# Mus musculus Phospholipid phosphatase 1 (Plpp1)

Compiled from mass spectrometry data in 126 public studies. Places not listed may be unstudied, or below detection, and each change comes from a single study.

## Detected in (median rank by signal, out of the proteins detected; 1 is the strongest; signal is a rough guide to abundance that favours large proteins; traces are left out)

* glomerular endothelial cells: #140 of 4000 (1 study)
* kidney glomerulus: #350 of 8800 (1 study)
* glomeruli: #680 of 9700 (1 study)
* glomerulus: #680 of 4200 (3 studies, 370 to 3200)
* lymph node fibroblastic reticular cells: #750 of 2800 (1 study)
* C2C12 myotubes: #1100 of 3600 (3 studies, 680 to 1800)
* tenocytes: #1500 of 6200 (1 study)
* intestinal organoids: #1500 of 4600 (1 study)
* liver sinusoidal endothelial cells: #1800 of 6500 (1 study)
* superior mesenteric artery: #1100 of 2400 (1 study)
* liver-recruited macrophages: #1600 of 4600 (1 study)
* mesangial cells: #1600 of 3500 (1 study)
* embryonic fibroblasts: #2200 of 6500 (16 studies, middle half 1300 to 3500)
* nucleus pulposus: #1800 of 4300 (1 study)
* liver endothelial cells: #1900 of 4100 (1 study)
* tendon: #1800 of 3600 (1 study)
* small intestine: #2500 of 6900 (1 study)
* kidney: #2500 of 6600 (10 studies, middle half 2100 to 3100)
* saliva: #1500 of 2200 (1 study)
* pericytes: #2200 of 5000 (1 study)
* splenic red pulp macrophages: #2500 of 6400 (1 study)
* lung: #2800 of 7300 (8 studies, middle half 2100 to 3600)
* podocytes: #2400 of 5500 (2 studies, 1400 to 3400)
* thoracic aorta: #3100 of 7900 (1 study)
* gonadal white adipocytes: #3100 of 7600 (1 study)
* primary neurons: #3400 of 9200 (1 study)
* spleen: #3400 of 8200 (6 studies, 2400 to 4100)
* RAW264.7 cells: #3000 of 6200 (1 study)
* kidney tubules: #3000 of 6100 (2 studies, 2900 to 3100)
* pancreatic cancer cells: #3300 of 7100 (1 study)
* testis: #3700 of 8400 (1 study)
* MEF cells: #2900 of 5100 (1 study)
* brown adipose tissue: #3600 of 7900 (1 study)
* aorta: #2800 of 4800 (1 study)
* NIH-3T3 cells: #3100 of 5800 (2 studies, 3100 to 3200)
* dorsal root ganglion: #3600 of 7600 (2 studies, 2000 to 5200)
* hepatoma cells: #3800 of 8600 (1 study)
* stomach: #3700 of 8000 (2 studies, 2800 to 4600)
* brain endothelial cells: #2700 of 4300 (3 studies, 1700 to 3800)
* microglia: #3900 of 8500 (2 studies, 3500 to 4200)
* diaphragm: #3300 of 6100 (1 study)
* Neuro-2a cells: #3600 of 7200 (2 studies, 3000 to 4300)
* CLU177 cells: #2800 of 4100 (1 study)
* hippocampus: #3500 of 6600 (2 studies, 3400 to 3700)
* cardiomyocytes: #3300 of 5500 (1 study)
* skeletal muscle: #3900 of 7500 (2 studies, 3600 to 4200)
* pancreas: #4000 of 7900 (1 study)
* hypothalamus: #3800 of 6700 (2 studies, 2800 to 4800)
* C2C12 cells: #3900 of 7200 (1 study)
* bEnd.3 cells: #3500 of 5600 (1 study)
* heart: #4000 of 6800 (2 studies, 3700 to 4300)
* liver: #3900 of 6600 (14 studies, middle half 3600 to 4800)
* brain: #3900 of 6500 (4 studies, 3200 to 5200)
* NSC-34 cells: #3900 of 6300 (1 study)
* fibroblasts: #4500 of 7900 (1 study)
* ML-1 cells: #4300 of 7100 (1 study)
* visceral adipose tissue: #4800 of 8700 (1 study)
* colon: #5000 of 8800 (3 studies, 3300 to 5700)
* intestine: #4800 of 7800 (2 studies, 4500 to 5100)
* peritoneal macrophages: #4600 of 6800 (1 study)
* subcutaneous adipose tissue: #5200 of 8700 (1 study)
* CD8+ T cells: #5000 of 7700 (1 study)
* spinal cord macrophages: #5300 of 8400 (1 study)
* ovary: #5400 of 7900 (1 study)

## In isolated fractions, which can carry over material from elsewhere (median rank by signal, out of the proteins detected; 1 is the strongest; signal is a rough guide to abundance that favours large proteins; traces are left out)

* testis, extracellular vesicles: #140 of 500 (1 study)
* hepatic stellate cells, membranes: #790 of 3900 (1 study)

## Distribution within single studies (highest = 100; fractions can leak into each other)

* glomerular endothelial cells 100, podocytes 7, mesangial cells 5
* kidney 100, liver 40, brain 36
* lung 100, kidney 27
* fractions of 4T1 cells: motile vesicles 100, 2800 g pellet 98, large extracellular vesicles 46, small extracellular vesicles 45, down to blebbisomes 27

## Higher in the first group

* cytoplasmic fraction of bone marrow cells from INR leukemic mice co-cultured with bone marrow endothelial cells | Compound 27 Elovl1 inhibitor (5 days) vs vehicle | 2.3-fold (n=3)
* membrane fraction of bone marrow cells from INR leukemic mice co-cultured with bone marrow endothelial cells | Compound 27 Elovl1 inhibitor (7 days) vs vehicle | 2.1-fold (n=3)
* bone marrow-derived macrophages differentiated in vitro with M-CSF from C57BL/6J mice | LPS plus dexamethasone vs LPS alone (24 h) | 2.2-fold (n=4)
* C2C12 mouse myoblast cells | Zbed6 knockout vs wild type | 2-fold
* primary CD4+ T cells from mice transduced with a Foxk1 vector vs primary CD4+ T cells from mice transduced with an empty vector | FOXK1 overexpression vs empty vector, both activated with CD3/CD28 for 48 h | 1.9-fold (n=4)
* mouse embryonic fibroblasts and early iPSC colonies during reprogramming with Yamanaka factors | CYLD-deficient vs wild-type, day 3 of reprogramming | 2.1-fold (n=3)
* hearts of mice | Rbm20-R636Q homozygous (DCM) vs wild type, both given PBS | 1.5-fold (n=4)
* J774.2 mouse macrophage cells | Mycobacterium tuberculosis infection (MOI 5, 24 h) vs uninfected | 1.9-fold (n=3)
* kidney of C57BL/6J mice | 4 weeks vs 1 week of age | 1.6-fold (n=10)
* left ventricle of adult mice | high-fat diet, L-NAME and chronic hypoxia vs standard chow diet | 1.9-fold (n=5)
* Lin-negative leukemia stem cells sorted from spleens of leukemic mice | Slc6a6 (TauT) knockout vs wild type | 1.7-fold (n=5)
* quiescent primary lung fibroblasts from mice, grown to confluence in culture | 32 °C vs 37 °C, both in 350 mOsm/l medium | 1.7-fold (n=2)
* mouse embryonic fibroblast (MEF) cells | osmotic stress (sucrose 450 mosm/L, 24 h) vs control medium, both mock transfected | 2.7-fold (n=5)
* mouse embryonic fibroblast (MEF) cells | osmotic stress (sucrose 450 mosm/L, 24 h) vs control medium, both Bpgm knockdown | 3-fold (n=5)
* acutely isolated (CD11b MACS) microglia from mice | Cln3Δex7/8 homozygous vs control, at 12 months of age | 1.7-fold (n=4)
* mouse NIH/3T3 fibroblasts | cycloheximide vs control | 1.6-fold (n=4)
* epididymal spermatozoa of adult C57BL/6J mice | Tekt5 knockout vs wild type | 4.3-fold (n=3)
* spleen of C57BL/6J mice | 4 weeks vs 1 week of age | 2.4-fold (n=10)

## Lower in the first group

* mouse embryonic fibroblasts and early iPSC colonies during reprogramming with Yamanaka factors | day 3 vs day 0 of reprogramming, wild-type | 5.3-fold (n=3)
* mouse embryonic fibroblasts and early iPSC colonies during reprogramming with Yamanaka factors | day 3 vs day 0 of reprogramming, CYLD-deficient | 2.8-fold (n=3)
* liver of mice | HPRT1 DsiRNA lipid nanoparticles vs no lipid nanoparticles, wild type | 13-fold (n=3)
* lung tissue of mice | bleomycin-induced fibrosis at day 28 vs healthy day 0 | 1.6-fold (n=4)
* mouse prostate cancer MPC3 cells | RNF185 shRNA knockdown vs empty pLKO vector control | 2.1-fold (n=3)
* primary hepatocytes isolated from liver of adult male C57BL/6NTac mice and 2D-cultured vs liver of adult male C57BL/6NTac mice | 24 h 2D culture of primary hepatocytes vs whole liver | quantified only in Liver (n=8)
* superior mesenteric artery of 14-week-old mice | smooth muscle-specific LRP1 knockout vs wild type | 1.6-fold (n=4)
* testes of adult mice | Mov10l1 conditional knockout vs littermate control | 3.5-fold (n=5)

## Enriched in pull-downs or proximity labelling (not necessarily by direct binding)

* biotinylated proteins captured from hippocampal CA1 pyramidal neurons of mice | PSD95 intrabody-TurboID vs control TurboID | 2.7-fold (n=4)

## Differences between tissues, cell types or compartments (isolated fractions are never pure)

* extracellular vesicles from mouse 4T1 breast cancer cells | MoVes vs small EVs | 2.5-fold higher (n=3)
* extracellular vesicles from mouse 4T1 breast cancer cells | MoVes vs large EVs | 1.9-fold higher (n=3)
* Mus musculus | kidney vs brain | 2.8-fold higher (n=2)
* Mus musculus nuclear extract | kidney vs liver, ZT4 | 11-fold higher (n=3)
* Mus musculus | lung vs kidney | 3.3-fold higher (n=3)
* Mus musculus membranes | lung vs liver | 10-fold higher (n=3)
* Mus musculus nuclear extract | lung vs liver, ZT7 | 8.7-fold higher (n=3)
* Mus musculus nuclear extract | lung vs liver, ZT10 | 15-fold higher (n=3)
* Mus musculus | mesangial cells vs endothelial cells | 18-fold lower (n=5)
* Mus musculus | podocytes vs endothelial cells | 14-fold lower (n=5)
* soleus muscle of mice, dissected into parts | tendon vs central muscle | 9.7-fold higher (n=4)
* soleus muscle of mice, dissected into parts | tendon vs muscle-tendon junction | 4-fold higher (n=4)

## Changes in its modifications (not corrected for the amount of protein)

* S273 phosphorylation (Q61469): cortex of 4-6 week-old mice | TrkC D240A;D242A knock-in vs wild type | 1.6-fold lower (n=4)
* S273 phosphorylation (Q61469): mouse embryonic stem cells (E14TG2a) differentiated towards epiblast-like cells | 72 h of epiblast-like cell induction vs untreated | quantified only in 0 min (n=4)
* T279 phosphorylation (Q61469): quiescent primary lung fibroblasts from mice, grown to confluence in culture | 32 °C vs 37 °C, both in 350 mOsm/l medium | 2.2-fold lower (n=2)